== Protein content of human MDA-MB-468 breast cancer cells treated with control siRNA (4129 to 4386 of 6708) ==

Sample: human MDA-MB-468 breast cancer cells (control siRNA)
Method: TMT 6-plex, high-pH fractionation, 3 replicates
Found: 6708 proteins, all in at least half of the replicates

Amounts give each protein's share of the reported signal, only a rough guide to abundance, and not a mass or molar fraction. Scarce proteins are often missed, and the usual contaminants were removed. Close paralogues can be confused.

{"gene name": "MICALL2", "description": "MICAL-like protein 2", "share (ppm)": 29}
{"gene name": "COMMD3-BMI1", "description": "Protein COMMD3-BMI1", "share (ppm)": 29}
{"gene name": "ARVCF", "description": "Splicing regulator ARVCF", "share (ppm)": 29}
{"gene name": "ARRDC1", "description": "Arrestin domain-containing protein 1", "share (ppm)": 29}
{"gene name": "LENG8", "description": "Leukocyte receptor cluster member 8", "share (ppm)": 29}
{"gene name": "MKNK1", "description": "MAP kinase-interacting serine/threonine-protein kinase 1", "share (ppm)": 29}
{"gene name": "TOX4", "description": "TOX high mobility group box family member 4", "share (ppm)": 29}
{"gene name": "TPP1", "description": "Tripeptidyl-peptidase 1", "share (ppm)": 29}
{"gene name": "CRIP2", "description": "Cysteine-rich protein 2", "share (ppm)": 29}
{"gene name": "NR2F6", "description": "Nuclear receptor subfamily 2 group F member 6", "share (ppm)": 29}
{"gene name": "CMPK2", "description": "UMP-CMP kinase 2, mitochondrial", "share (ppm)": 29}
{"gene name": "TSPAN6", "description": "Tetraspanin-6", "share (ppm)": 29}
{"gene name": "MICOS13", "description": "MICOS complex subunit MIC13", "share (ppm)": 29}
{"gene name": "KDM3A", "description": "Lysine-specific demethylase 3A", "share (ppm)": 29}
{"gene name": "FAM195B", "description": "HCG1818442, isoform CRA_a", "share (ppm)": 29}
{"gene name": "KNSTRN", "description": "Small kinetochore-associated protein", "share (ppm)": 29}
{"gene name": "MUC1", "description": "Mucin-1", "share (ppm)": 29}
{"gene name": "DENND10P1", "description": "Putative DENN domain-containing protein 10 B", "share (ppm)": 29}
{"gene name": "INTS8", "description": "Integrator complex subunit 8", "share (ppm)": 29}
{"gene name": "RBM42", "description": "RNA-binding protein 42", "share (ppm)": 29}
{"gene name": "DIS3L2", "description": "DIS3-like exonuclease 2", "share (ppm)": 29}
{"gene name": "KIF14", "description": "Kinesin-like protein KIF14", "share (ppm)": 29}
{"gene name": "UBE2Q1", "description": "Ubiquitin-conjugating enzyme E2 Q1", "share (ppm)": 29}
{"gene name": "RIMOC1", "description": "RAB7A-interacting MON1-CCZ1 complex subunit 1", "share (ppm)": 29}
{"gene name": "NUBP1", "description": "Cytosolic Fe-S cluster assembly factor NUBP1", "share (ppm)": 29}
{"gene name": "HDHD2", "description": "Haloacid dehalogenase-like hydrolase domain-containing protein 2", "share (ppm)": 29}
{"gene name": "MGAT4B", "description": "Alpha-1,3-mannosyl-glycoprotein 4-beta-N-acetylglucosaminyltransferase B", "share (ppm)": 29}
{"gene name": "YTHDF1", "description": "YTH domain-containing family protein 1", "share (ppm)": 29}
{"gene name": "NUB1", "description": "NEDD8 ultimate buster 1", "share (ppm)": 29}
{"gene name": "MTARC2", "description": "Mitochondrial amidoxime reducing component 2", "share (ppm)": 29}
{"gene name": "C18orf32", "description": "UPF0729 protein C18orf32", "share (ppm)": 29}
{"gene name": "PRPF39", "description": "Pre-mRNA-processing factor 39", "share (ppm)": 29}
{"gene name": "PHF1", "description": "PHD finger protein 1", "share (ppm)": 29}
{"gene name": "SMIM12", "description": "Small integral membrane protein 12", "share (ppm)": 29}
{"gene name": "LIN54", "description": "Protein lin-54 homolog", "share (ppm)": 29}
{"gene name": "HYI", "description": "Hydroxypyruvate isomerase", "share (ppm)": 29}
{"gene name": "DUSP23", "description": "Dual specificity protein phosphatase 23", "share (ppm)": 29}
{"gene name": "EED", "description": "Polycomb protein EED", "share (ppm)": 29}
{"gene name": "UBTD2", "description": "Ubiquitin domain-containing protein 2", "share (ppm)": 29}
{"gene name": "PHF2", "description": "Lysine-specific demethylase PHF2", "share (ppm)": 28}
{"gene name": "ZNF362", "description": "Zinc finger protein 362", "share (ppm)": 28}
{"gene name": "CCNYL1", "description": "Cyclin-Y-like protein 1", "share (ppm)": 28}
{"gene name": "ERLEC1", "description": "Endoplasmic reticulum lectin 1", "share (ppm)": 28}
{"gene name": "NUDT4", "description": "Diphosphoinositol polyphosphate phosphohydrolase 2", "share (ppm)": 28}
{"gene name": "EMC6", "description": "ER membrane protein complex subunit 6", "share (ppm)": 28}
{"gene name": "ZNF592", "description": "Zinc finger protein 592", "share (ppm)": 28}
{"gene name": "ST3GAL1", "description": "CMP-N-acetylneuraminate-beta-galactosamide-alpha-2,3-sialyltransferase 1", "share (ppm)": 28}
{"gene name": "MTF2", "description": "Metal-response element-binding transcription factor 2", "share (ppm)": 28}
{"gene name": "FN1", "description": "Fibronectin", "share (ppm)": 28}
{"gene name": "ULK3", "description": "Serine/threonine-protein kinase ULK3", "share (ppm)": 28}
{"gene name": "DGCR8", "description": "Microprocessor complex subunit DGCR8", "share (ppm)": 28}
{"gene name": "MMS22L", "description": "Protein MMS22-like", "share (ppm)": 28}
{"gene name": "MMAA", "description": "MMAA protein", "share (ppm)": 28}
{"gene name": "OSBP2", "description": "Oxysterol-binding protein 2", "share (ppm)": 28}
{"gene name": "ITGA3", "description": "Integrin alpha-3", "share (ppm)": 28}
{"gene name": "NAGA", "description": "Alpha-N-acetylgalactosaminidase", "share (ppm)": 28}
{"gene name": "PRR5-ARHGAP8", "description": "Protein PRR5-ARHGAP8", "share (ppm)": 28}
{"gene name": "CTPS2", "description": "CTP synthase 2", "share (ppm)": 28}
{"gene name": "DOHH", "description": "Deoxyhypusine hydroxylase", "share (ppm)": 28}
{"gene name": "RMND1", "description": "Required for meiotic nuclear division protein 1 homolog", "share (ppm)": 28}
{"gene name": "MAP3K7", "description": "Mitogen-activated protein kinase kinase kinase 7", "share (ppm)": 28}
{"gene name": "ELP4", "description": "Elongation protein 4 homolog (S. cerevisiae), isoform CRA_b", "share (ppm)": 28}
{"gene name": "DUS1L", "description": "tRNA-dihydrouridine(16/17) synthase [NAD(P)(+)]-like", "share (ppm)": 28}
{"gene name": "SMARCAD1", "description": "SWI/SNF-related matrix-associated actin-dependent regulator of chromatin subfamily A containing DEAD/H box 1", "share (ppm)": 28}
{"gene name": "ZNF428", "description": "Zinc finger protein 428", "share (ppm)": 28}
{"gene name": "MRPS17", "description": "28S ribosomal protein S17, mitochondrial", "share (ppm)": 28}
{"gene name": "RBM7", "description": "RNA binding motif protein 7, isoform CRA_c", "share (ppm)": 28}
{"gene name": "BIN2", "description": "Bridging integrator 2", "share (ppm)": 28}
{"gene name": "COMMD1", "description": "COMM domain-containing protein 1", "share (ppm)": 28}
{"gene name": "ANKRD11", "description": "Ankyrin repeat domain-containing protein 11", "share (ppm)": 28}
{"gene name": "MEAF6", "description": "Chromatin modification-related protein MEAF6", "share (ppm)": 28}
{"gene name": "CYP2S1", "description": "Cytochrome P450 2S1", "share (ppm)": 28}
{"gene name": "TRAPPC10", "description": "Trafficking protein particle complex subunit 10", "share (ppm)": 28}
{"gene name": "EHF", "description": "ETS homologous factor", "share (ppm)": 28}
{"gene name": "ARSA", "description": "Arylsulfatase A", "share (ppm)": 28}
{"gene name": "SCRN2", "description": "Secernin-2", "share (ppm)": 28}
{"gene name": "PEX5", "description": "Peroxisomal targeting signal 1 receptor", "share (ppm)": 28}
{"gene name": "GTSE1", "description": "G2 and S phase-expressed protein 1", "share (ppm)": 28}
{"gene name": "HAUS4", "description": "HAUS augmin-like complex subunit 4", "share (ppm)": 28}
{"gene name": "H2AC21", "description": "Histone H2A type 2-B", "share (ppm)": 28}
{"gene name": "mkl1", "description": "MKL/myocardin-like protein 1", "share (ppm)": 28}
{"gene name": "UBE2G1", "description": "Ubiquitin-conjugating enzyme E2 G1", "share (ppm)": 28}
{"gene name": "MYD88", "description": "Myeloid differentiation primary response protein MyD88", "share (ppm)": 28}
{"gene name": "DDR1", "description": "Epithelial discoidin domain-containing receptor 1", "share (ppm)": 28}
{"gene name": "CAMSAP2", "description": "Calmodulin-regulated spectrin-associated protein 2", "share (ppm)": 28}
{"gene name": "CTU2", "description": "Cytoplasmic tRNA 2-thiolation protein 2", "share (ppm)": 28}
{"gene name": "ABCD1", "description": "ATP-binding cassette sub-family D member 1", "share (ppm)": 28}
{"gene name": "MRPS16", "description": "Small ribosomal subunit protein bS16m", "share (ppm)": 28}
{"gene name": "STAT2", "description": "Signal transducer and activator of transcription 2", "share (ppm)": 28}
{"gene name": "DUSP12", "description": "Dual specificity protein phosphatase 12", "share (ppm)": 28}
{"gene name": "TBC1D23", "description": "TBC1 domain family member 23", "share (ppm)": 27}
{"gene name": "MPG", "description": "DNA-3-methyladenine glycosylase", "share (ppm)": 27}
{"gene name": "STXBP1", "description": "Syntaxin-binding protein 1", "share (ppm)": 27}
{"gene name": "BSDC1", "description": "BSD domain-containing protein 1", "share (ppm)": 27}
{"gene name": "MED24", "description": "Mediator of RNA polymerase II transcription subunit 24", "share (ppm)": 27}
{"gene name": "GMEB1", "description": "Glucocorticoid modulatory element-binding protein 1", "share (ppm)": 27}
{"gene name": "DHX32", "description": "Putative pre-mRNA-splicing factor ATP-dependent RNA helicase DHX32", "share (ppm)": 27}
{"gene name": "BAK1", "description": "Bcl-2 homologous antagonist/killer", "share (ppm)": 27}
{"gene name": "CRYAB", "description": "Alpha-crystallin B chain", "share (ppm)": 27}
{"gene name": "TLK1", "description": "Serine/threonine-protein kinase tousled-like 1", "share (ppm)": 27}
{"gene name": "RAD1", "description": "Cell cycle checkpoint protein RAD1", "share (ppm)": 27}
{"gene name": "LDLRAP1", "description": "Low density lipoprotein receptor adapter protein 1", "share (ppm)": 27}
{"gene name": "CNOT11", "description": "CCR4-NOT transcription complex subunit 11", "share (ppm)": 27}
{"gene name": "TMED3", "description": "Transmembrane emp24 domain-containing protein 3", "share (ppm)": 27}
{"gene name": "MRPS18B", "description": "Small ribosomal subunit protein mS40", "share (ppm)": 27}
{"gene name": "CYTH1", "description": "Cytohesin-1", "share (ppm)": 27}
{"gene name": "TRIM5", "description": "Tripartite motif-containing protein 5", "share (ppm)": 27}
{"gene name": "WDR81", "description": "WD repeat-containing protein 81", "share (ppm)": 27}
{"gene name": "ACBD6", "description": "Acyl-CoA-binding domain-containing protein 6", "share (ppm)": 27}
{"gene name": "NMRAL1", "description": "NmrA-like family domain-containing protein 1", "share (ppm)": 27}
{"gene name": "RPUSD3", "description": "Mitochondrial mRNA pseudouridine synthase RPUSD3", "share (ppm)": 27}
{"gene name": "CAB39L", "description": "Calcium-binding protein 39-like", "share (ppm)": 27}
{"gene name": "CD81", "description": "Tetraspanin", "share (ppm)": 27}
{"gene name": "FOXC1", "description": "Forkhead box protein C1", "share (ppm)": 27}
{"gene name": "MAP3K6", "description": "Mitogen-activated protein kinase kinase kinase 6", "share (ppm)": 27}
{"gene name": "NCK1", "description": "SH2/SH3 adapter protein NCK1", "share (ppm)": 27}
{"gene name": "TTC19", "description": "Tetratricopeptide repeat protein 19, mitochondrial", "share (ppm)": 27}
{"gene name": "CD63", "description": "CD63 antigen", "share (ppm)": 27}
{"gene name": "MCRS1", "description": "Microspherule protein 1", "share (ppm)": 27}
{"gene name": "DMAP1", "description": "DNA methyltransferase 1-associated protein 1", "share (ppm)": 27}
{"gene name": "PKP4", "description": "Plakophilin-4", "share (ppm)": 27}
{"gene name": "SNF8", "description": "Vacuolar-sorting protein SNF8", "share (ppm)": 27}
{"gene name": "RCC1L", "description": "RCC1-like G exchanging factor-like protein", "share (ppm)": 27}
{"gene name": "CPSF4", "description": "Cleavage and polyadenylation specificity factor subunit 4", "share (ppm)": 27}
{"gene name": "SCO1", "description": "Protein SCO1 homolog, mitochondrial", "share (ppm)": 27}
{"gene name": "CYB561", "description": "Cytochrome b561", "share (ppm)": 27}
{"gene name": "ABCC4", "description": "ATP-binding cassette sub-family C member 4", "share (ppm)": 27}
{"gene name": "RBFOX2", "description": "RNA binding protein fox-1 homolog 2", "share (ppm)": 27}
{"gene name": "TRAPPC12", "description": "Trafficking protein particle complex subunit 12", "share (ppm)": 27}
{"gene name": "B4E1Z4", "description": "Complement C2", "share (ppm)": 27}
{"gene name": "IFITM3", "description": "Interferon-induced transmembrane protein 3", "share (ppm)": 27}
{"gene name": "MAP2K7", "description": "Dual specificity mitogen-activated protein kinase kinase 7", "share (ppm)": 27}
{"gene name": "YEATS4", "description": "YEATS domain-containing protein 4", "share (ppm)": 27}
{"gene name": "SDSL", "description": "Serine dehydratase-like", "share (ppm)": 27}
{"gene name": "RPS6KB2", "description": "Ribosomal protein S6 kinase beta-2", "share (ppm)": 27}
{"gene name": "PSMG3", "description": "Proteasome assembly chaperone 3", "share (ppm)": 27}
{"gene name": "FCF1", "description": "rRNA-processing protein FCF1 homolog", "share (ppm)": 27}
{"gene name": "ARHGAP27", "description": "Rho GTPase-activating protein 27", "share (ppm)": 27}
{"gene name": "CRYZL1", "description": "Quinone oxidoreductase-like protein 1", "share (ppm)": 27}
{"gene name": "JAK1", "description": "Tyrosine-protein kinase JAK1", "share (ppm)": 27}
{"gene name": "CIAO2B", "description": "Cytosolic iron-sulfur assembly component 2B", "share (ppm)": 27}
{"gene name": "TRAF2", "description": "TNF receptor-associated factor 2", "share (ppm)": 27}
{"gene name": "GDAP2", "description": "Ganglioside-induced differentiation-associated protein 2", "share (ppm)": 27}
{"gene name": "GRTP1", "description": "Growth hormone-regulated TBC protein 1", "share (ppm)": 26}
{"gene name": "SDCBP", "description": "Syndecan binding protein (Syntenin), isoform CRA_a", "share (ppm)": 26}
{"gene name": "TDRKH", "description": "Tudor and KH domain-containing protein", "share (ppm)": 26}
{"gene name": "GNB4", "description": "Guanine nucleotide-binding protein subunit beta-4", "share (ppm)": 26}
{"gene name": "HAGH", "description": "Hydroxyacylglutathione hydrolase, mitochondrial", "share (ppm)": 26}
{"gene name": "ZDHHC13", "description": "Palmitoyltransferase ZDHHC13", "share (ppm)": 26}
{"gene name": "SLC38A10", "description": "Solute carrier family 38 member 10", "share (ppm)": 26}
{"gene name": "USP19", "description": "Ubiquitin carboxyl-terminal hydrolase 19", "share (ppm)": 26}
{"gene name": "SLC11A2", "description": "Natural resistance-associated macrophage protein 2", "share (ppm)": 26}
{"gene name": "SPAG7", "description": "Sperm-associated antigen 7", "share (ppm)": 26}
{"gene name": "AGPAT3", "description": "1-acyl-sn-glycerol-3-phosphate acyltransferase gamma", "share (ppm)": 26}
{"gene name": "MNAT1", "description": "CDK-activating kinase assembly factor MAT1", "share (ppm)": 26}
{"gene name": "MTX3", "description": "Metaxin-3", "share (ppm)": 26}
{"gene name": "MUL1", "description": "Mitochondrial ubiquitin ligase activator of NFKB 1", "share (ppm)": 26}
{"gene name": "SH3BGRL2", "description": "SH3 domain-binding glutamic acid-rich-like protein 2", "share (ppm)": 26}
{"gene name": "DERL1", "description": "Derlin-1", "share (ppm)": 26}
{"gene name": "YIPF3", "description": "Protein YIPF3", "share (ppm)": 26}
{"gene name": "CCNB2", "description": "G2/mitotic-specific cyclin-B2", "share (ppm)": 26}
{"gene name": "NECAP2", "description": "Adaptin ear-binding coat-associated protein 2", "share (ppm)": 26}
{"gene name": "MELTF", "description": "Melanotransferrin", "share (ppm)": 26}
{"gene name": "MYO10", "description": "Unconventional myosin-X", "share (ppm)": 26}
{"gene name": "CORO2A", "description": "Coronin-2A", "share (ppm)": 26}
{"gene name": "KDM5A", "description": "Lysine-specific demethylase 5A", "share (ppm)": 26}
{"gene name": "SPG21", "description": "Maspardin", "share (ppm)": 26}
{"gene name": "LIG4", "description": "DNA ligase 4", "share (ppm)": 26}
{"gene name": "MKLN1", "description": "Muskelin", "share (ppm)": 26}
{"gene name": "SNUPN", "description": "Snurportin-1", "share (ppm)": 26}
{"gene name": "ARL6IP6", "description": "ADP-ribosylation factor-like protein 6-interacting protein 6", "share (ppm)": 26}
{"gene name": "TSR2", "description": "Pre-rRNA-processing protein TSR2 homolog", "share (ppm)": 26}
{"gene name": "FGD4", "description": "FYVE, RhoGEF and PH domain-containing protein 4", "share (ppm)": 26}
{"gene name": "SIRT5", "description": "NAD-dependent protein deacylase sirtuin-5, mitochondrial", "share (ppm)": 26}
{"gene name": "GHDC", "description": "GH3 domain-containing protein", "share (ppm)": 26}
{"gene name": "RGS3", "description": "Regulator of G-protein signaling 3", "share (ppm)": 26}
{"gene name": "GALK2", "description": "N-acetylgalactosamine kinase", "share (ppm)": 26}
{"gene name": "RSL24D1", "description": "Probable ribosome biogenesis protein RLP24", "share (ppm)": 26}
{"gene name": "DAB2IP", "description": "Disabled homolog 2-interacting protein", "share (ppm)": 26}
{"gene name": "AMMECR1", "description": "Nuclear protein AMMECR1", "share (ppm)": 26}
{"gene name": "TRADD", "description": "Tumor necrosis factor receptor type 1-associated DEATH domain protein", "share (ppm)": 26}
{"gene name": "TTI1", "description": "TELO2-interacting protein 1 homolog", "share (ppm)": 26}
{"gene name": "RWDD4", "description": "RWD domain-containing protein 4", "share (ppm)": 26}
{"gene name": "TRMT5", "description": "tRNA (guanine(37)-N(1))-methyltransferase", "share (ppm)": 26}
{"gene name": "MT-ATP8", "description": "ATP synthase F(0) complex subunit 8", "share (ppm)": 26}
{"gene name": "COX14", "description": "Cytochrome c oxidase assembly protein COX14", "share (ppm)": 26}
{"gene name": "IFT25", "description": "Intraflagellar transport protein 25 homolog", "share (ppm)": 26}
{"gene name": "WEE1", "description": "Wee1-like protein kinase", "share (ppm)": 26}
{"gene name": "ZBTB10", "description": "Zinc finger and BTB domain-containing protein 10", "share (ppm)": 26}
{"gene name": "BBOX1", "description": "Gamma-butyrobetaine dioxygenase", "share (ppm)": 26}
{"gene name": "NCKIPSD", "description": "NCK-interacting protein with SH3 domain", "share (ppm)": 26}
{"gene name": "GPR108", "description": "Protein GPR108", "share (ppm)": 26}
{"gene name": "PDK1", "description": "[Pyruvate dehydrogenase (acetyl-transferring)] kinase isozyme 1, mitochondrial", "share (ppm)": 26}
{"gene name": "NTHL1", "description": "Endonuclease III-like protein 1", "share (ppm)": 26}
{"gene name": "GABARAPL1", "description": "Gamma-aminobutyric acid receptor-associated protein-like 1", "share (ppm)": 26}
{"gene name": "ABRACL", "description": "Costars family protein ABRACL", "share (ppm)": 26}
{"gene name": "NDUFB8", "description": "NADH dehydrogenase [ubiquinone] 1 beta subcomplex subunit 8, mitochondrial", "share (ppm)": 26}
{"gene name": "CEP97", "description": "Centrosomal protein of 97 kDa", "share (ppm)": 26}
{"gene name": "COX7A2L", "description": "Cytochrome c oxidase subunit 7A2-like, mitochondrial", "share (ppm)": 26}
{"gene name": "BIRC2", "description": "Baculoviral IAP repeat-containing protein 2", "share (ppm)": 26}
{"gene name": "MAP3K2", "description": "Mitogen-activated protein kinase kinase kinase 2", "share (ppm)": 26}
{"gene name": "SAP130", "description": "Histone deacetylase complex subunit SAP130", "share (ppm)": 26}
{"gene name": "KIF3A", "description": "Kinesin-like protein KIF3A", "share (ppm)": 26}
{"gene name": "MRPL20", "description": "Large ribosomal subunit protein bL20m", "share (ppm)": 26}
{"gene name": "GTPBP3", "description": "5-taurinomethyluridine-[tRNA] synthase subunit GTPB3, mitochondrial", "share (ppm)": 25}
{"gene name": "IBTK", "description": "Inhibitor of Bruton tyrosine kinase", "share (ppm)": 25}
{"gene name": "RXRB", "description": "Retinoic acid receptor RXR-beta", "share (ppm)": 25}
{"gene name": "TEX264", "description": "Testis-expressed protein 264", "share (ppm)": 25}
{"gene name": "NDUFB11", "description": "NADH dehydrogenase [ubiquinone] 1 beta subcomplex subunit 11, mitochondrial", "share (ppm)": 25}
{"gene name": "TCF7L1", "description": "Transcription factor 7-like 1", "share (ppm)": 25}
{"gene name": "METTL26", "description": "Methyltransferase-like 26", "share (ppm)": 25}
{"gene name": "PNKD", "description": "Probable thioesterase PNKD", "share (ppm)": 25}
{"gene name": "UPRT", "description": "Uracil phosphoribosyltransferase homolog", "share (ppm)": 25}
{"gene name": "ELP6", "description": "Elongator complex protein 6", "share (ppm)": 25}
{"gene name": "TRIM4", "description": "E3 ubiquitin-protein ligase TRIM4", "share (ppm)": 25}
{"gene name": "LMAN2L", "description": "VIP36-like protein", "share (ppm)": 25}
{"gene name": "B4GALT1", "description": "Beta-1,4-galactosyltransferase 1", "share (ppm)": 25}
{"gene name": "RP2", "description": "Protein XRP2", "share (ppm)": 25}
{"gene name": "TMEM70", "description": "Transmembrane protein 70, mitochondrial", "share (ppm)": 25}
{"gene name": "CARD10", "description": "Caspase recruitment domain-containing protein 10", "share (ppm)": 25}
{"gene name": "MALSU1", "description": "Mitochondrial assembly of ribosomal large subunit protein 1", "share (ppm)": 25}
{"gene name": "PROSER2", "description": "Proline and serine-rich protein 2", "share (ppm)": 25}
{"gene name": "TBPL1", "description": "TATA box-binding protein-like 1", "share (ppm)": 25}
{"gene name": "TRABD", "description": "TraB domain-containing protein", "share (ppm)": 25}
{"gene name": "ABCB8", "description": "Mitochondrial potassium channel ATP-binding subunit", "share (ppm)": 25}
{"gene name": "TAF10", "description": "Transcription initiation factor TFIID subunit 10", "share (ppm)": 25}
{"gene name": "POLR1F", "description": "DNA-directed RNA polymerase I subunit RPA43", "share (ppm)": 25}
{"gene name": "NUDT12", "description": "NAD-capped RNA hydrolase NUDT12", "share (ppm)": 25}
{"gene name": "DNTTIP1", "description": "Deoxynucleotidyltransferase terminal-interacting protein 1", "share (ppm)": 25}
{"gene name": "SLAIN2", "description": "SLAIN motif-containing protein 2", "share (ppm)": 25}
{"gene name": "EI24", "description": "Etoposide-induced protein 2.4 homolog", "share (ppm)": 25}
{"gene name": "NMNAT1", "description": "Nicotinamide/nicotinic acid mononucleotide adenylyltransferase 1", "share (ppm)": 25}
{"gene name": "APLP2", "description": "Amyloid beta precursor like protein 2", "share (ppm)": 25}
{"gene name": "UTP25", "description": "U3 small nucleolar RNA-associated protein 25 homolog", "share (ppm)": 25}
{"gene name": "MRPS33", "description": "Small ribosomal subunit protein mS33", "share (ppm)": 25}
{"gene name": "TTI2", "description": "TELO2-interacting protein 2", "share (ppm)": 25}
{"gene name": "CDK9", "description": "Cyclin-dependent kinase 9", "share (ppm)": 25}
{"gene name": "SAMD1", "description": "Sterile alpha motif domain-containing protein 1", "share (ppm)": 25}
{"gene name": "CDC45", "description": "Cell division control protein 45 homolog", "share (ppm)": 25}
{"gene name": "MRPL27", "description": "Large ribosomal subunit protein bL27m", "share (ppm)": 25}
{"gene name": "NEU1", "description": "Sialidase-1", "share (ppm)": 25}
{"gene name": "RAB27A", "description": "Ras-related protein Rab-27A", "share (ppm)": 25}
{"gene name": "ZHX2", "description": "Zinc fingers and homeoboxes protein 2", "share (ppm)": 25}
{"gene name": "SRCIN1", "description": "SRC kinase-signaling inhibitor 1", "share (ppm)": 25}
{"gene name": "METTL5", "description": "Methyltransferase-like protein 5", "share (ppm)": 25}
{"gene name": "CALCOCO2", "description": "Calcium-binding and coiled-coil domain-containing protein 2", "share (ppm)": 25}
{"gene name": "CFL2", "description": "Cofilin-2", "share (ppm)": 25}
{"gene name": "CCNH", "description": "Cyclin-H", "share (ppm)": 25}
{"gene name": "LIPA", "description": "Lysosomal acid lipase/cholesteryl ester hydrolase", "share (ppm)": 25}
{"gene name": "FNDC3A", "description": "Fibronectin type-III domain-containing protein 3A", "share (ppm)": 25}
{"gene name": "RBMXL1", "description": "RNA binding motif protein, X-linked-like-1", "share (ppm)": 25}
{"gene name": "LTV1", "description": "Protein LTV1 homolog", "share (ppm)": 25}
{"gene name": "IFNGR1", "description": "Interferon gamma receptor 1", "share (ppm)": 25}
{"gene name": "REEP6", "description": "Receptor expression-enhancing protein 6", "share (ppm)": 25}
{"gene name": "ENGASE", "description": "Cytosolic endo-beta-N-acetylglucosaminidase", "share (ppm)": 25}
{"gene name": "CCDC186", "description": "Coiled-coil domain-containing protein 186", "share (ppm)": 25}
{"gene name": "TTC17", "description": "Tetratricopeptide repeat protein 17", "share (ppm)": 25}
{"gene name": "CEP192", "description": "Centrosomal protein of 192 kDa", "share (ppm)": 25}